# Mus musculus Rack1 – Small ribosomal subunit protein RACK1 (entries 1 to 203 of 610)

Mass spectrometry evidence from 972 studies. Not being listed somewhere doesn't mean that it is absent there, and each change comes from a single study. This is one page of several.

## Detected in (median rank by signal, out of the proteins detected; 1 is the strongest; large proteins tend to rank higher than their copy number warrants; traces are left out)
* head  #30 of 5800 (1 study)
* retinal progenitor cells  #33 of 4700 (1 study)
* activated B cells  #49 of 7800 (2 studies, 42 to 56)
* blood progenitor cells  #52 of 8300 (1 study)
* cytotoxic T cells  #49 of 6600 (5 studies, 38 to 61)
* anterior presomitic mesoderm  #53 of 7500 (1 study)
* somites  #56 of 7500 (1 study)
* cardiac outflow tract  #53 of 6200 (1 study)
* J774A.1 cells (Mus musculus with Mycobacterium smegmatis)  #14 of 430 (1 study)
* activated CD4+ T cells  #46 of 4600 (2 studies, 44 to 48)
* muscle satellite cells  #37 of 2700 (1 study)
* pancreatic epithelial cells  #53 of 5400 (1 study)
* posterior presomitic mesoderm  #63 of 7400 (1 study)
* preCFU-E bone marrow progenitors  #50 of 4400 (1 study)
* neuroblastoma tumor  #73 of 8200 (2 studies, 32 to 110)
* CT26 cells  #37 of 2100 (1 study)
* ML-1 cells  #68 of 7000 (1 study)
* lineage-negative bone marrow cells  #53 of 4000 (1 study)
* fetal liver HSPCs  #52 of 3800 (1 study)
* iKras PDAC cells  #62 of 5100 (1 study)
* tail tendon  #42 of 2300 (1 study)
* thymus  #78 of 7800 (3 studies, 66 to 90)
* Paneth cells  #60 of 4600 (1 study)
* gastruloids  #63 of 5000 (1 study)
* Ba/F3 cells  #63 of 4900 (3 studies, 34 to 74)
* T-cell blasts  #58 of 4100 (1 study)
* activated splenocytes  #65 of 5000 (1 study)
* RAW264.7 cells (Mus musculus with Streptococcus suis)  #49 of 2800 (1 study)
* pancreatic cancer organoids  #66 of 5100 (1 study)
* kidney medullary cells  #60 of 4200 (1 study)
* tenocytes  #73 of 6200 (1 study)
* blastocyst  #60 of 4200 (5 studies, 42 to 160)
* MutuDC cells  #76 of 6400 (1 study)
* C2C12 cells  #74 of 6100 (2 studies, 48 to 100)
* embryonic stem cells  #70 of 4900 (26 studies, middle half 45 to 120)
* forebrain excitatory neurons  #69 of 4700 (1 study)
* spleen T cells  #59 of 3300 (1 study)
* submandibular gland  #64 of 3900 (1 study)
* immortalized macrophages  #60 of 3400 (2 studies, 35 to 86)
* CLU177 cells  #67 of 4100 (1 study)
* Paneth cells (Mus musculus with Salmonella enterica)  #71 of 4600 (1 study)
* small intestine  #82 of 6000 (2 studies, 37 to 130)
* spinal cord neural stem cells  #80 of 5400 (1 study)
* preMegE bone marrow progenitors  #71 of 4200 (1 study)
* spleen  #87 of 6300 (12 studies, middle half 74 to 140)
* small cell lung cancer cells  #84 of 5700 (1 study)
* IMG microglial cells  #99 of 7700 (2 studies, 83 to 120)
* MEF cells  #82 of 5100 (1 study)
* lymph node T cells  #98 of 7000 (1 study)
* NCU10K cells  #71 of 3600 (1 study)
* Pfa1 cells  #76 of 4100 (1 study)
* AML12 cells  #78 of 4100 (3 studies, 53 to 220)
* J774A.1 cells  #70 of 3200 (2 studies, 10 to 130)
* spinal cord stem cell cultures  #87 of 4900 (1 study)
* large intestine  #110 of 7300 (1 study)
* colon (Mus musculus with Citrobacter rodentium)  #87 of 4700 (1 study)
* spermatocytes  #110 of 7000 (1 study)
* Hepa 1-6 cells  #110 of 7800 (1 study)
* cancer-associated fibroblasts  #95 of 5500 (1 study)
* spermatogonia  #100 of 5900 (2 studies, 87 to 120)
* MPC3 cells  #67 of 2500 (1 study)
* natural killer cells  #92 of 4600 (2 studies, 79 to 100)
* primary myoblasts  #96 of 5000 (2 studies, 66 to 130)
* bone marrow inflammatory monocytes  #110 of 6700 (1 study)
* hepatocellular carcinoma tumor  #46 of 1100 (1 study)
* naive CD4+ T cells  #82 of 3500 (4 studies, 57 to 240)
* B16-F10 cells  #120 of 7400 (1 study)
* fibroblasts  #110 of 6400 (2 studies, 77 to 150)
* AML cells  #110 of 5600 (1 study)
* CGR8 cells  #110 of 6000 (1 study)
* pericytes  #100 of 5000 (1 study)
* bone marrow pro/pre-B cells  #94 of 4200 (1 study)
* CD4+ T cells  #110 of 6100 (9 studies, middle half 90 to 160)
* hepatoma cells  #140 of 8600 (1 study)
* BV-2 cells  #120 of 6000 (5 studies, 76 to 150)
* lens  #82 of 3100 (2 studies, 80 to 85)
* LLC cells  #110 of 5500 (1 study)
* γδT17 cells  #120 of 6100 (1 study)
* pre-B cells  #86 of 3000 (2 studies, 78 to 94)
* Pfa1 embryonic fibroblasts  #70 of 1900 (1 study)
* jejunum  #110 of 4500 (4 studies, 90 to 350)
* osteoclasts  #94 of 3400 (1 study)
* pancreas  #50 of 960 (5 studies, 35 to 210)
* ovary  #140 of 6900 (2 studies, 130 to 140)
* paw skin  #140 of 6900 (2 studies, 98 to 170)
* CD8+ T cells  #130 of 6500 (15 studies, middle half 70 to 210)
* spinal cord macrophages  #150 of 8400 (1 study)
* leukemia stem cells  #130 of 6100 (2 studies, 34 to 230)
* stomach  #150 of 7700 (3 studies, 110 to 180)
* splenic CD4+ T cells  #71 of 1700 (1 study)
* NIH-3T3 cells  #110 of 4100 (10 studies, middle half 64 to 120)
* marginal zone B cells  #120 of 4900 (1 study)
* reticulocytes  #78 of 2000 (1 study)
* splenic marginal zone B cells  #120 of 4900 (1 study)
* calvaria  #120 of 4600 (1 study)
* N9 microglia  #140 of 6300 (1 study)
* neural stem cells  #110 of 3600 (4 studies, 27 to 340)
* hematopoietic stem cells  #72 of 1500 (3 studies, 68 to 480)
* hematopoietic progenitor cells  #150 of 6600 (1 study)
* pluripotent stem cells  #160 of 7000 (1 study)
* 3T3-L1 adipocytes  #100 of 3000 (1 study)
* embryonic fibroblasts  #130 of 4800 (26 studies, middle half 78 to 170)
* naive CD8+ T cells  #130 of 4700 (2 studies)
* KP-1 cells  #120 of 3600 (1 study)
* mammary tumor cells  #100 of 2800 (2 studies, 38 to 160)
* TtT/GF cells  #86 of 2000 (1 study)
* immortalized bone marrow-derived macrophages  #130 of 4400 (5 studies, 59 to 600)
* intestinal organoids  #130 of 4600 (3 studies, 110 to 160)
* Hoxb8 progenitor cells  #140 of 4800 (1 study)
* pancreatic islets  #150 of 5500 (7 studies, 97 to 220)
* lung tumor-derived cells  #86 of 1800 (1 study)
* glomeruli  #200 of 9700 (1 study)
* spleen B cells  #160 of 5900 (2 studies, 140 to 180)
* B cells  #160 of 6000 (3 studies, 130 to 540)
* dorsal root ganglion  #180 of 7900 (3 studies, 140 to 240)
* embryo  #150 of 5400 (2 studies, 34 to 270)
* Neuro-2a cells  #150 of 5200 (4 studies, 120 to 270)
* lung fibroblasts  #180 of 7100 (1 study)
* skin fibroblasts  #160 of 5400 (1 study)
* T cells  #150 of 5100 (4 studies, 94 to 400)
* cultured microglia  #180 of 7000 (1 study)
* cortical thymic epithelial cells  #120 of 2900 (1 study)
* C2C12 myotubes  #130 of 3700 (4 studies, 85 to 180)
* LM3 cells  #170 of 5800 (1 study)
* brainstem  #160 of 5000 (2 studies, 100 to 220)
* bone marrow monocytes  #150 of 4100 (1 study)
* Y1 cells  #140 of 3400 (1 study)
* KPK cells  #140 of 3700 (1 study)
* neocortex  #170 of 5100 (1 study)
* bEnd.3 cells  #170 of 5300 (2 studies, 120 to 220)
* lymph node fibroblastic reticular cells  #120 of 2800 (1 study)
* gonadal adipose tissue  #190 of 6400 (1 study)
* lens fiber cells  #120 of 2300 (1 study)
* peripheral nerve  #130 of 2900 (1 study)
* mIMCD-3 cells  #170 of 5100 (2 studies, 130 to 220)
* colon  #140 of 3300 (12 studies, middle half 120 to 170)
* sublingual gland  #150 of 3900 (1 study)
* lung adenocarcinoma cells  #180 of 5500 (1 study)
* activated T cells  #120 of 2300 (1 study)
* RAW264.7 cells  #180 of 4900 (5 studies, 56 to 490)
* embryo head  #220 of 7400 (1 study)
* macrophages  #190 of 5500 (2 studies, 130 to 250)
* Hoxb8-FL cells  #130 of 2600 (1 study)
* forearm bone  #210 of 6400 (1 study)
* LSK hematopoietic stem and progenitor cells  #100 of 1500 (1 study)
* BMA3.1A7 cells  #200 of 5500 (1 study)
* reprogrammed hepatocytes  #160 of 3800 (1 study)
* cortical neurons  #190 of 5100 (8 studies, middle half 150 to 290)
* bone marrow  #140 of 2600 (5 studies, 65 to 190)
* GT1-7 cells  #170 of 3700 (1 study)
* morula  #130 of 2400 (4 studies, 86 to 230)
* neural progenitor cells  #130 of 2400 (3 studies, 97 to 150)
* lung tumor  #200 of 5000 (2 studies, 180 to 210)
* B16 cells  #210 of 5600 (1 study)
* granulosa cells  #170 of 3200 (1 study)
* microglia  #220 of 5600 (10 studies, middle half 170 to 300)
* pelvis  #230 of 6100 (1 study)
* small intestine epithelium  #190 of 4200 (2 studies, 140 to 240)
* proximal colon  #230 of 5900 (1 study)
* cochlea  #110 of 1300 (1 study)
* calvarial osteoblasts  #220 of 4800 (1 study)
* peritoneal macrophages  #260 of 6800 (1 study)
* MIN6 cells  #240 of 5600 (2 studies, 180 to 290)
* cecum  #200 of 4200 (1 study)
* bone marrow-derived dendritic cells  #170 of 2900 (2 studies, 120 to 220)
* podocytes  #230 of 5500 (2 studies, 98 to 370)
* Hoxb8-derived macrophages  #230 of 5100 (2 studies, 190 to 260)
* bone marrow-derived macrophages  #190 of 3600 (13 studies, middle half 140 to 250)
* germinal vesicle oocytes  #200 of 3800 (2 studies, 150 to 240)
* round spermatids  #260 of 6100 (2 studies, 180 to 330)
* forepaw  #190 of 3500 (1 study)
* skin  #170 of 2600 (4 studies, 100 to 320)
* back skin  #200 of 3600 (1 study)
* midbrain  #240 of 5100 (1 study)
* prostate  #190 of 3100 (2 studies, 170 to 200)
* cortical cultures (Mus musculus with Human alphaherpesvirus 1)  #220 of 4100 (1 study)
* primary neurons  #240 of 5000 (2 studies, 170 to 310)
* pancreatic cancer cells  #280 of 7100 (1 study)
* femur  #210 of 3700 (2 studies, 190 to 230)
* intestinal epithelial cells  #300 of 7300 (1 study)
* distal colon  #270 of 6000 (1 study)
* cortical GFP-negative cells  #220 of 3900 (2 studies, 210 to 230)
* cortical cultures  #230 of 4200 (1 study)
* monocytic MDSCs  #150 of 1900 (1 study)
* preosteoclasts  #270 of 5600 (1 study)
* subcutaneous white adipose tissue  #280 of 6100 (3 studies, 180 to 530)
* cecal submucosal edema  #170 of 2100 (1 study)
* bone marrow stromal cells  #100 of 800 (1 study)
* adipose tissue  #300 of 6500 (1 study)
* splenic red pulp macrophages  #300 of 6400 (1 study)
* NSC-34 cells  #300 of 6300 (1 study)
* lacrimal gland  #140 of 1500 (1 study)
* bone marrow-derived dendritic cells (Mus musculus with Murine coronavirus)  #190 of 2600 (1 study)
* testis  #270 of 5200 (9 studies, middle half 200 to 310)
* blood basophils  #230 of 3700 (1 study)
* nucleus pulposus  #250 of 4300 (1 study)
* muscle stem cells  #290 of 5900 (2 studies, 130 to 460)
* EpH4 cells  #170 of 1800 (1 study)
* alveolar type 2 cells  #240 of 3700 (1 study)
* embryonic heart ventricle  #90 of 500 (1 study)
* C2C12 myoblasts  #170 of 1700 (1 study)
* embryonic cerebral cortex  #320 of 6200 (2 studies, 89 to 560)
* cortical astrocytes  #260 of 3900 (2 studies, 130 to 380)